**Man2c1, Alpha-mannosidase 2C1 in Rattus norvegicus**

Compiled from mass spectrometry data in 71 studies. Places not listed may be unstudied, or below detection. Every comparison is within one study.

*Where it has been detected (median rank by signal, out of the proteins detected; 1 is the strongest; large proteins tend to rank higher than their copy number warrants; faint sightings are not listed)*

neurointermediate lobe of pituitary — no. 720 of 7400 (2 studies, 540 to 890)
frontal cortex — no. 1000 of 6700 (1 study)
prostate — no. 900 of 3900 (1 study)
spermatids — no. 960 of 4200 (1 study)
cerebrospinal fluid — no. 480 of 990 (1 study)
spermatocytes — no. 1100 of 4300 (1 study)
left atrium — no. 1300 of 5600 (1 study)
right atrium — no. 1400 of 5700 (1 study)
cochlea — no. 840 of 2000 (1 study)
left ventricle — no. 1500 of 5400 (1 study)
right ventricle — no. 1500 of 5300 (1 study)
NR8383 macrophages — no. 780 of 1300 (1 study)
NR8383 cells — no. 1400 of 3700 (2 studies, 650 to 2100)
heart ventricle — no. 1100 of 2100 (1 study)
Sertoli cells — no. 1600 of 4400 (1 study)
blood — no. 920 of 1400 (1 study)
C6 cells — no. 920 of 1300 (1 study)
cardiomyocyte-neuron co-culture — no. 1300 of 2500 (1 study)
heart left ventricle — no. 1600 of 3300 (4 studies, 1300 to 2100)
visual cortex — no. 1200 of 1900 (1 study)
PC12 cells — no. 1500 of 2900 (2 studies, 980 to 2000)
testis — no. 1600 of 3000 (4 studies, 1400 to 2000)
kidney — no. 2200 of 5100 (5 studies, 1500 to 3000)
astrocytes — no. 1900 of 3700 (1 study)
spinal cord — no. 2200 of 4900 (3 studies, 1900 to 3000)
liver — no. 1900 of 3500 (9 studies, middle half 1700 to 2100)
heart — no. 2200 of 4500 (6 studies, 1900 to 2500)
lung — no. 2300 of 5100 (3 studies, 1600 to 2500)
cardiac fibroblasts — no. 1700 of 2800 (1 study)
brain — no. 1900 of 3300 (7 studies, 1600 to 3900)
lateral septum — no. 2100 of 3800 (1 study)
cardiomyocytes — no. 2200 of 4200 (2 studies, 1600 to 2900)
spleen — no. 1800 of 2600 (1 study)
hippocampus — no. 2600 of 5200 (6 studies, 1800 to 3600)
submandibular gland — no. 2400 of 4700 (1 study)
neocortex — no. 2100 of 3300 (1 study)
oligodendrocyte precursor cells — no. 2100 of 3400 (1 study)
cerebellar white matter — no. 2600 of 4900 (1 study)
trigeminal ganglion — no. 2600 of 4800 (1 study)
skeletal muscle — no. 2200 of 3400 (1 study)
cerebellum molecular layer — no. 2900 of 5100 (1 study)
kidney tubules — no. 3600 of 5900 (1 study)
glomerulus — no. 3700 of 6200 (1 study)
primitive heart tube — no. 4100 of 7100 (1 study)
cultured neuronal cells — no. 3900 of 6300 (1 study)
heart primordium — no. 4200 of 7200 (1 study)
bone marrow mesenchymal stromal cells — no. 4600 of 7300 (1 study)
INS-1E cells — no. 6100 of 10000 (1 study)

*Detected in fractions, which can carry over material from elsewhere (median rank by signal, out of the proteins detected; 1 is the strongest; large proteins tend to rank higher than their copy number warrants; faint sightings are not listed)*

frontal cortex, synaptosomes — no. 1300 of 6700 (1 study)

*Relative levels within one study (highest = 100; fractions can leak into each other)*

fractions of INS-1E cells: cytoplasm 100, whole 33, nucleus 9

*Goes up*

frontal cortex of 40-week-old rats; spontaneously hypertensive vs Wistar Kyoto rats, both 40 weeks old: 3.3x (n=4)
membrane-enriched fraction of rat L6 myoblast cell line differentiated into myotubes; 3 days of differentiation vs undifferentiated myoblasts: 1.4x (n=3)
membrane-enriched fraction of rat L6 myoblast cell line differentiated into myotubes; 7-day myotubes vs undifferentiated myoblasts: 1.8x (n=3)
liver of rats; ZSF1 obese HFpEF vs WKY control: 2.1x (n=5)
spinal cord of adult Sprague-Dawley rats; cryoapplication spinal cord injury site vs intact (15 h): 1.5x (n=2)

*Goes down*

angiotumoroids of primary rat breast tumor cells co-cultured with adipose-derived microvascular fragments in low-attachment culture vs spheroids of rat adipose-derived microvascular fragments grown in low-attachment culture; angiotumoroid (tumor cells plus microvascular fragments) vs microvascular fragment spheroid: 1.5x (n=4)

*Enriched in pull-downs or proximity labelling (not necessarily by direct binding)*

anti-AKAP2 immunoprecipitations from primary rat cardiac fibroblasts; AKAP2 immunoprecipitation vs control IgG: quantified only in AKAP2 IP (n=3)

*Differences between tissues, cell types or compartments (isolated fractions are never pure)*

Rattus norvegicus INS-1E cells; cytoplasm vs total lysate: 2.2x higher (n=3)